== vac8 (Vacuolar protein 8), Neurospora crassa ==

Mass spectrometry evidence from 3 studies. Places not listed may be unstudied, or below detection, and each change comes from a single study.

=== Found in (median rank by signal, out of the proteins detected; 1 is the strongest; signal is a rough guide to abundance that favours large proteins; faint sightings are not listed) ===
conidia | #920 of 3600 (1 study)
mycelium | #1100 of 3600 (1 study)
cultured cells | #1500 of 3200 (2 studies, 920 to 2000)